**VDAC2 – Voltage-dependent anion-selective channel protein___(1 of 2) K15040 - voltage-dependent anion channel protein 2 (VDAC2), Chlamydomonas reinhardtii**

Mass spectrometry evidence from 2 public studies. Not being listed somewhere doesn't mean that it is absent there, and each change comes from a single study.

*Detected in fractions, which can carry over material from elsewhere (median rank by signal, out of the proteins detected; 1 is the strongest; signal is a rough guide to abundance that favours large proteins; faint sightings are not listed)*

* chloroplasts, thylakoid membranes | rank 44 of 380 (1 study)

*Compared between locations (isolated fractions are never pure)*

* low-density membrane vs thylakoid membrane, in chloroplast membrane fractions from Chlamydomonas reinhardtii cells: 27x lower (n=2)

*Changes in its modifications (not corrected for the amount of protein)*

* S5 phosphorylation (CHLRE_05g241950v5): high light for 24 h vs normal light, in Chlamydomonas reinhardtii cells grown photoautotrophically in TP medium (strains CC-124, CC-125 and CC-4375 IFT46::YFP): 2.9x lower (n=12)